# Peptidyl-prolyl cis-trans isomerase A (ppiA) in Pseudomonas aeruginosa [Q59641]

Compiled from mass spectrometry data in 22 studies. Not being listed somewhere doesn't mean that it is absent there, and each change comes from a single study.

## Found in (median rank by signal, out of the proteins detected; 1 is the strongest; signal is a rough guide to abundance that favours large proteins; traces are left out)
  cultured cells — #630 of 2700 (16 studies, middle half 390 to 810)
  cultured cells (Pseudomonas aeruginosa with Pseudomonas phage phiKZ) — #1000 of 3000 (2 studies, 800 to 1300)
  cultured cells (Pseudomonas aeruginosa with Achromobacter xylosoxidans) — #550 of 840 (1 study)
  pellicle biofilm — #840 of 1800 (1 study)
  cultured cells (Pseudomonas aeruginosa with Pseudomonas phage WCHPA-P1) — #1700 of 3400 (1 study)
  intracellular in epithelial cells (Pseudomonas aeruginosa with Homo sapiens) — #1900 of 4200 (1 study)

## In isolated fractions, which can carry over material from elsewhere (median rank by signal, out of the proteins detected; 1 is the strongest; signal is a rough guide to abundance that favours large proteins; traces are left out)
  cultured cells, cell surface — #110 of 930 (1 study)
  cultured cells, membranes — #460 of 3600 (1 study)
  cultured cells, soluble fraction — #610 of 2200 (1 study)

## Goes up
  SsoPox W263I lactonase vs inactive SsoPox 5A8 [Pseudomonas aeruginosa PA14 cultures]: 4.9× (n=4)
  nutrient-replete growth vs 48 h nitrogen starvation [Pseudomonas aeruginosa UCBPP-PA14 cells in MOPS minimal medium]: 1.7× (n=4)

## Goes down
  aztreonam (4 h) vs untreated 4 h control [Pseudomonas aeruginosa clinical isolate LESB58 grown in cation-adjusted Mueller-Hinton broth]: 9.9× (n=4)
  carbenicillin (4 h) vs untreated 4 h control [Pseudomonas aeruginosa clinical isolate LESB58 grown in cation-adjusted Mueller-Hinton broth]: 3.8× (n=4)
  piperacillin (4 h) vs untreated 4 h control [Pseudomonas aeruginosa clinical isolate LESB58 grown in cation-adjusted Mueller-Hinton broth]: 11× (n=4)
  oxaborole-resistant mutant 11 vs wild type [Pseudomonas aeruginosa cultured in LB medium to early stationary phase]: 1.5× (n=4)